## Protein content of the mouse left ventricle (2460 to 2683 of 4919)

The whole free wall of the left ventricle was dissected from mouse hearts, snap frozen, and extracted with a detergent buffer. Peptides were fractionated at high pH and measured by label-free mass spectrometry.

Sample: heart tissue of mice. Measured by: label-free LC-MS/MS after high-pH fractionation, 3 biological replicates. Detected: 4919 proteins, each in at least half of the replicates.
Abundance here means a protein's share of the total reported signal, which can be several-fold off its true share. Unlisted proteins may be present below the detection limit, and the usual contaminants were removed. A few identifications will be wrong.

Smarcc2, SWI/SNF complex subunit SMARCC2 [Q6PDG5]: 14 ppm
Fsd2, Fibronectin type III and SPRY domain-containing protein 2 [Q8BZ52]: 14 ppm
Hcls1, Hematopoietic lineage cell-specific protein [P49710]: 14 ppm
Txnrd3, thioredoxin reductase 3 [ENSMUSP00000000828]: 14 ppm
Rpn2, Dolichyl-diphosphooligosaccharide--protein glycosyltransferase subunit 2 [Q9DBG6]: 14 ppm
Sra1, steroid receptor RNA activator 1 [ENSMUSP00000133360]: 14 ppm
Dsc2, Desmocollin-2 [P55292]: 14 ppm
Rilpl1, RILP-like protein 1 [Q9JJC6]: 14 ppm
Klc4, Kinesin light chain 4 [Q9DBS5]: 14 ppm
Lrrc20, Leucine-rich repeat-containing protein 20 [Q8CI70]: 14 ppm
Slain2, SLAIN motif-containing protein 2 [Q8CI08]: 14 ppm
Rab35, Ras-related protein Rab-35 [Q6PHN9]: 14 ppm
Esyt2, Extended synaptotagmin-2 [Q3TZZ7]: 14 ppm
Chchd5, Coiled-coil-helix-coiled-coil-helix domain-containing protein 5 [Q9CQP3]: 14 ppm
Xpnpep3, Xaa-Pro aminopeptidase 3 [B7ZMP1]: 14 ppm
Vamp8, vesicle-associated membrane protein 8 [ENSMUSP00000059501]: 14 ppm
Znf22, Zinc finger protein 22 [Q9ERU3]: 14 ppm
Lyrm9, LYR motif-containing protein 9 [Q3UN90]: 14 ppm
Srp14, Signal recognition particle 14 kDa protein [P16254]: 14 ppm
Kpna4, karyopherin (importin) alpha 4 [ENSMUSP00000029353]: 14 ppm
Gtpbp1, GTP-binding protein 1 [O08582]: 14 ppm
Oga, Protein O-GlcNAcase [Q9EQQ9]: 14 ppm
Scamp3, Secretory carrier-associated membrane protein 3 [O35609]: 14 ppm
Fam234a, Protein FAM234A [Q8C0Z1]: 14 ppm
Mical3, microtubule associated monooxygenase, calponin and LIM domain containing 3 [ENSMUSP00000096056]: 14 ppm
Mtus1, mitochondrial tumor suppressor 1 [ENSMUSP00000091252]: 14 ppm
Ubqln2, Ubiquilin-2 [Q9QZM0]: 14 ppm
Smyd2, N-lysine methyltransferase SMYD2 [Q8R5A0]: 14 ppm
Swap70, Switch-associated protein 70 [Q6A028]: 14 ppm
Lama5, Laminin subunit alpha-5 [Q61001]: 14 ppm
Timm22, Mitochondrial import inner membrane translocase subunit Tim22 [Q9CQ85]: 14 ppm
Sdcbp, Syntenin-1 [O08992]: 14 ppm
Gnpda1, Glucosamine-6-phosphate deaminase 1 [O88958]: 14 ppm
Ewsr1, RNA-binding protein EWS [Q61545]: 14 ppm
Diablo, Diablo IAP-binding mitochondrial protein [Q9JIQ3]: 14 ppm
Acta1, Actin, alpha skeletal muscle [P68134]: 14 ppm
Sod3, Extracellular superoxide dismutase [Cu-Zn] [O09164]: 14 ppm
Setd3, Actin-histidine N-methyltransferase [Q91WC0]: 14 ppm
Tmem109, Voltage-gated monoatomic cation channel TMEM109 [Q3UBX0]: 14 ppm
Fam98a, Protein FAM98A [Q3TJZ6]: 14 ppm
Tamm41, TAM41, mitochondrial translocator assembly and maintenance protein, homolog (S. cerevisiae) [ENSMUSP00000032461]: 14 ppm
Atp6v1h, V-type proton ATPase subunit H [Q8BVE3]: 14 ppm
Fam98b, Protein FAM98B [Q80VD1]: 14 ppm
Banf1, Barrier-to-autointegration factor [O54962]: 14 ppm
Naa50, N-alpha-acetyltransferase 50 [Q6PGB6]: 14 ppm
Aplp2, amyloid beta (A4) precursor-like protein 2 [ENSMUSP00000072428]: 14 ppm
Sorbs3, Vinexin [Q9R1Z8]: 14 ppm
Eral1, GTPase Era, mitochondrial [Q9CZU4]: 14 ppm
Txnip, Thioredoxin-interacting protein [Q8BG60]: 14 ppm
Sirt3, NAD-dependent protein deacetylase sirtuin-3 [Q8R104]: 14 ppm
Palm, Paralemmin-1 [Q9Z0P4]: 14 ppm
Prkg1, cGMP-dependent protein kinase 1 [P0C605]: 14 ppm
Gipc1, PDZ domain-containing protein GIPC1 [Q9Z0G0]: 14 ppm
Baz1b, Tyrosine-protein kinase BAZ1B [Q9Z277]: 14 ppm
Mrps2, Small ribosomal subunit protein uS2m [Q924T2]: 14 ppm
Dhx30, ATP-dependent RNA helicase DHX30 [Q99PU8]: 14 ppm
Pde12, 2',5'-phosphodiesterase 12 [Q3TIU4]: 14 ppm
Ddx21, Nucleolar RNA helicase 2 [Q9JIK5]: 14 ppm
Diaph1, diaphanous homolog 1 (Drosophila) [ENSMUSP00000025337]: 14 ppm
Psmd8, 26S proteasome non-ATPase regulatory subunit 8 [Q9CX56]: 14 ppm
Rhog, Rho-related GTP-binding protein RhoG [P84096]: 14 ppm
Trappc8, trafficking protein particle complex 8 [ENSMUSP00000025177]: 14 ppm
Bnip3, BCL2/adenovirus E1B 19 kDa protein-interacting protein 3 [O55003]: 14 ppm
Anp32e, Acidic leucine-rich nuclear phosphoprotein 32 family member E [P97822]: 14 ppm
Pdxdc1, Pyridoxal-dependent decarboxylase domain-containing protein 1 [Q99K01]: 14 ppm
Fkbp10, Peptidyl-prolyl cis-trans isomerase FKBP10 [Q61576]: 14 ppm
Fmo1, Flavin-containing monooxygenase 1 [P50285]: 14 ppm
Dennd4c, DENN domain-containing protein 4C [A6H8H2]: 14 ppm
Dcakd, Dephospho-CoA kinase domain-containing protein [Q8BHC4]: 13 ppm
Ankrd26, ankyrin repeat domain 26 [ENSMUSP00000108449]: 13 ppm, seen in 2 of 3
Uaca, uveal autoantigen with coiled-coil domains and ankyrin repeats [ENSMUSP00000062047]: 13 ppm
Adprh, ADP-ribosylhydrolase ARH1 [P54923]: 13 ppm
Tgfb1i1, Transforming growth factor beta-1-induced transcript 1 protein [Q62219]: 13 ppm
Apom, Apolipoprotein M [Q9Z1R3]: 13 ppm
Rheb, GTP-binding protein Rheb [Q921J2]: 13 ppm
Itga5, Integrin alpha-5 [P11688]: 13 ppm
Ttc1, Tetratricopeptide repeat protein 1 [Q91Z38]: 13 ppm
Pgam5, Serine/threonine-protein phosphatase PGAM5, mitochondrial [Q8BX10]: 13 ppm
Use1, Vesicle transport protein USE1 [Q9CQ56]: 13 ppm
Emc7, Endoplasmic reticulum membrane protein complex subunit 7 [Q9EP72]: 13 ppm
Maip1, m-AAA protease-interacting protein 1, mitochondrial [Q8BHE8]: 13 ppm
Lmod2, Leiomodin-2 [Q3UHZ5]: 13 ppm
Fmo2, Dimethylaniline monooxygenase [N-oxide-forming] 2 [Q8K2I3]: 13 ppm
Tnpo1, Transportin-1 [Q8BFY9]: 13 ppm
Uap1, UDP-N-acetylglucosamine pyrophosphorylase 1 [ENSMUSP00000106983]: 13 ppm
Hebp1, heme binding protein 1 [ENSMUSP00000042232]: 13 ppm
Rgs6, regulator of G-protein signaling 6 [ENSMUSP00000140701]: 13 ppm
Ttll12, Tubulin--tyrosine ligase-like protein 12 [Q3UDE2]: 13 ppm
Galk2, galactokinase 2 [ENSMUSP00000028636]: 13 ppm
Trim25, E3 ubiquitin/ISG15 ligase TRIM25 [Q61510]: 13 ppm
Wasf2, Actin-binding protein WASF2 [Q8BH43]: 13 ppm
Tcea1, transcription elongation factor A (SII) 1 [ENSMUSP00000129157]: 13 ppm
Mup1, Major urinary protein 1 [P11588]: 13 ppm
Hs1bp3, HCLS1-binding protein 3 [Q3TC93]: 13 ppm
ENSMUSG00000090066, Uncharacterized protein C4orf54 homolog [E0CYV9]: 13 ppm
Nfia, Nuclear factor 1 A-type [Q02780]: 13 ppm
Anks1a, Ankyrin repeat and SAM domain-containing protein 1A [P59672]: 13 ppm
Sf3b1, splicing factor 3b, subunit 1 [ENSMUSP00000027127]: 13 ppm
Pdcd10, Programmed cell death protein 10 [Q8VE70]: 13 ppm
Ccar1, Cell division cycle and apoptosis regulator protein 1 [Q8CH18]: 13 ppm
Nup93, Nuclear pore complex protein Nup93 [Q8BJ71]: 13 ppm
Nudt5, ADP-sugar pyrophosphatase [Q9JKX6]: 13 ppm
Tomm6, Mitochondrial import receptor subunit TOM6 homolog [Q9CQN3]: 13 ppm
Strn4, Striatin-4 [P58404]: 13 ppm
Tmem214, transmembrane protein 214 [ENSMUSP00000037484]: 13 ppm
Vps26b, Vacuolar protein sorting-associated protein 26B [Q8C0E2]: 13 ppm
Cope, Coatomer subunit epsilon [O89079]: 13 ppm
Rcn2, Reticulocalbin-2 [Q8BP92]: 13 ppm
Atp6v1d, V-type proton ATPase subunit D [P57746]: 13 ppm
Pds5b, Sister chromatid cohesion protein PDS5 homolog B [Q4VA53]: 13 ppm
Arl6ip5, PRA1 family protein 3 [Q8R5J9]: 13 ppm
Sirt4, NAD-dependent protein lipoamidase sirtuin-4, mitochondrial [Q8R216]: 13 ppm
Them4, Acyl-coenzyme A thioesterase THEM4 [Q3UUI3]: 13 ppm
Polg, polymerase (DNA directed), gamma [ENSMUSP00000073551]: 13 ppm, seen in 2 of 3
Bag1, BCL2-associated athanogene 1 [ENSMUSP00000030125]: 13 ppm
Mrps18c, Small ribosomal subunit protein bS18m [Q8R2L5]: 13 ppm
Nsun2, RNA cytosine C(5)-methyltransferase NSUN2 [Q1HFZ0]: 13 ppm
Psme3, Proteasome activator complex subunit 3 [P61290]: 13 ppm
Umps, Uridine 5'-monophosphate synthase [P13439]: 13 ppm
Smim8, Small integral membrane protein 8 [Q9CQQ0]: 13 ppm
Dynll1, Dynein light chain 1, cytoplasmic [P63168]: 13 ppm
Prpf8, Pre-mRNA-processing-splicing factor 8 [Q99PV0]: 13 ppm
Nasp, nuclear autoantigenic sperm protein (histone-binding) [ENSMUSP00000030456]: 13 ppm
Ccdc124, Coiled-coil domain-containing protein 124 [Q9D8X2]: 13 ppm
Steap3, STEAP family member 3 [ENSMUSP00000108260]: 13 ppm
Zpr1, Zinc finger protein ZPR1 [Q62384]: 13 ppm
Foxred1, FAD-dependent oxidoreductase domain-containing protein 1 [Q3TQB2]: 13 ppm
Ly6c1, Lymphocyte antigen 6C1 [P0CW02]: 13 ppm
Arf6, ADP-ribosylation factor 6 [P62331]: 13 ppm
Ttc7b, Tetratricopeptide repeat protein 7B [E9Q6P5]: 13 ppm
Ctbp2, C-terminal-binding protein 2 [P56546]: 13 ppm
Klhl31, kelch-like 31 [ENSMUSP00000059643]: 13 ppm
Ngly1, Peptide-N(4)-(N-acetyl-beta-glucosaminyl)asparagine amidase [Q9JI78]: 13 ppm
Urod, Uroporphyrinogen decarboxylase [P70697]: 13 ppm
Supt5h, Transcription elongation factor SPT5 [O55201]: 13 ppm
Irgm1, Immunity-related GTPase family M protein 1 [Q60766]: 13 ppm
Snap29, Synaptosomal-associated protein 29 [Q9ERB0]: 13 ppm
Fkbp2, Peptidyl-prolyl cis-trans isomerase FKBP2 [P45878]: 13 ppm
Glrx2, Glutaredoxin-2, mitochondrial [Q923X4]: 13 ppm
Nisch, Nischarin [Q80TM9]: 13 ppm
Cebpzos, Protein CEBPZOS [Q8BTE5]: 13 ppm
Cyfip1, Cytoplasmic FMR1-interacting protein 1 [Q7TMB8]: 13 ppm
Fdx2, Ferredoxin-2, mitochondrial [Q9CPW2]: 13 ppm
Kras, GTPase KRas [P32883]: 13 ppm
Steap4, Metalloreductase STEAP4 [Q923B6]: 13 ppm
Pkia, cAMP-dependent protein kinase inhibitor alpha [P63248]: 13 ppm
Ogfr, Opioid growth factor receptor [Q99PG2]: 13 ppm
Afg3l1, Mitochondrial inner membrane m-AAA protease component AFG3L1 [Q920A7]: 13 ppm
Atp6v1c1, V-type proton ATPase subunit C 1 [Q9Z1G3]: 13 ppm
Ppl, periplakin [ENSMUSP00000039360]: 12 ppm
Snu13, NHP2-like protein 1 [Q9D0T1]: 12 ppm
Gsk3a, Glycogen synthase kinase-3 alpha [Q2NL51]: 12 ppm
Mapk9, Mitogen-activated protein kinase 9 [Q9WTU6]: 12 ppm
Gtf2i, General transcription factor II-I [Q9ESZ8]: 12 ppm
Dhx9, DEAH (Asp-Glu-Ala-His) box polypeptide 9 [ENSMUSP00000038135]: 12 ppm
Sntb1, Beta-1-syntrophin [Q99L88]: 12 ppm
Lamp1, Lysosome-associated membrane glycoprotein 1 [P11438]: 12 ppm
Vcpip1, valosin containing protein (p97)/p47 complex interacting protein 1 [ENSMUSP00000051248]: 12 ppm
Ptpn23, Tyrosine-protein phosphatase non-receptor type 23 [Q6PB44]: 12 ppm
Brcc3, Lys-63-specific deubiquitinase BRCC36 [P46737]: 12 ppm
Lcmt1, leucine carboxyl methyltransferase 1 [ENSMUSP00000033025]: 12 ppm
Bcs1l, Mitochondrial chaperone BCS1 [Q9CZP5]: 12 ppm
Ddi2, Protein DDI1 homolog 2 [A2ADY9]: 12 ppm
Uqcc1, Ubiquinol-cytochrome c reductase complex assembly factor 1 [Q9CWU6]: 12 ppm
Cd200, CD200 antigen [ENSMUSP00000130518]: 12 ppm
Itgav, Integrin alpha-V [P43406]: 12 ppm
Gnpat, Dihydroxyacetone phosphate acyltransferase [P98192]: 12 ppm
Gm4953, predicted pseudogene 4953 [ENSMUSP00000076538]: 12 ppm, seen in 2 of 3
Nfkb1, Nuclear factor NF-kappa-B p105 subunit [P25799]: 12 ppm
Ppox, Protoporphyrinogen oxidase [P51175]: 12 ppm
Prkaa1, 5'-AMP-activated protein kinase catalytic subunit alpha-1 [Q5EG47]: 12 ppm
Kiaa1468, RIKEN cDNA 2310035C23 gene [ENSMUSP00000039178]: 12 ppm
Apoc2, Apolipoprotein C-II [Q05020]: 12 ppm
Stx4, Syntaxin-4 [P70452]: 12 ppm
Adi1, Acireductone dioxygenase [Q99JT9]: 12 ppm
Nrdc, Nardilysin [Q8BHG1]: 12 ppm
Ehbp1, EH domain-binding protein 1 [Q69ZW3]: 12 ppm
Smcr8, Guanine nucleotide exchange protein SMCR8 [Q3UMB5]: 12 ppm
Triobp, TRIO and F-actin-binding protein [Q99KW3]: 12 ppm
Cd47, Leukocyte surface antigen CD47 [Q61735]: 12 ppm
Snap47, Synaptosomal-associated protein 47 [Q8R570]: 12 ppm
Enoph1, Enolase-phosphatase E1 [Q8BGB7]: 12 ppm
Asb2, Ankyrin repeat and SOCS box protein 2 [Q8K0L0]: 12 ppm
Tcaim, T cell activation inhibitor, mitochondrial [ENSMUSP00000049759]: 12 ppm
Cd81, CD81 antigen [P35762]: 12 ppm
Sntb2, syntrophin, basic 2 [ENSMUSP00000037324]: 12 ppm
Mettl26, Methyltransferase-like 26 [Q9DCS2]: 12 ppm
Snx27, Sorting nexin-27 [Q3UHD6]: 12 ppm
Abcd1, ATP-binding cassette sub-family D member 1 [P48410]: 12 ppm
Myg1, MYG1 exonuclease [Q9JK81]: 12 ppm
Hdhd3, Haloacid dehalogenase-like hydrolase domain-containing protein 3 [Q9CYW4]: 12 ppm
Crmp1, collapsin response mediator protein 1 [ENSMUSP00000109795]: 12 ppm
Ppp6r1, Serine/threonine-protein phosphatase 6 regulatory subunit 1 [Q7TSI3]: 12 ppm
Uros, Uroporphyrinogen-III synthase [P51163]: 12 ppm
Zfand1, AN1-type zinc finger protein 1 [Q8BFR6]: 12 ppm
Rps6kb2, Ribosomal protein S6 kinase beta-2 [Q9Z1M4]: 12 ppm
Zc3h15, Zinc finger CCCH domain-containing protein 15 [Q3TIV5]: 12 ppm
Wdr77, Methylosome protein WDR77 [Q99J09]: 12 ppm
Iigp1, Interferon-inducible GTPase 1 [Q9QZ85]: 12 ppm
Nde1, Nuclear distribution protein nudE homolog 1 [Q9CZA6]: 12 ppm
Ubl5, Ubiquitin-like protein 5 [Q9EPV8]: 12 ppm
Safb, Scaffold attachment factor B1 [D3YXK2]: 12 ppm
Eif1ax, Eukaryotic translation initiation factor 1A, X-chromosomal [Q8BMJ3]: 12 ppm
Ccs, Copper chaperone for superoxide dismutase [Q9WU84]: 12 ppm
Rpe, Ribulose-phosphate 3-epimerase [Q8VEE0]: 12 ppm
Rcc2, Protein RCC2 [Q8BK67]: 12 ppm
Ncln, BOS complex subunit NCLN [Q8VCM8]: 12 ppm
Akt1s1, Proline-rich AKT1 substrate 1 [Q9D1F4]: 12 ppm
Tm9sf2, Transmembrane 9 superfamily member 2 [P58021]: 12 ppm
Lipt1, Lipoyl amidotransferase LIPT1, mitochondrial [Q8VCM4]: 12 ppm
Acss2, Acetyl-coenzyme A synthetase, cytoplasmic [Q9QXG4]: 12 ppm
Nherf1, Na(+)/H(+) exchange regulatory cofactor NHE-RF1 [P70441]: 12 ppm
Tgfbi, Transforming growth factor-beta-induced protein ig-h3 [P82198]: 12 ppm
Tstd3, Thiosulfate sulfurtransferase/rhodanese-like domain-containing protein 3 [Q9D0B5]: 12 ppm
Gpalpp1, GPALPP motifs-containing protein 1 [Q69ZC8]: 12 ppm
Wars2, Tryptophan--tRNA ligase, mitochondrial [Q9CYK1]: 11 ppm
Nudt19, Acyl-coenzyme A diphosphatase NUDT19 [P11930]: 11 ppm
Chmp3, Charged multivesicular body protein 3 [Q9CQ10]: 11 ppm
Mtch1, Mitochondrial carrier homolog 1 [Q791T5]: 11 ppm
Sumo1, Small ubiquitin-related modifier 1 [P63166]: 11 ppm
Actr10, Actin-related protein 10 [Q9QZB7]: 11 ppm
Nudt3, Diphosphoinositol polyphosphate phosphohydrolase 1 [Q9JI46]: 11 ppm
Pspc1, Paraspeckle component 1 [Q8R326]: 11 ppm
Emc8, ER membrane protein complex subunit 8 [O70378]: 11 ppm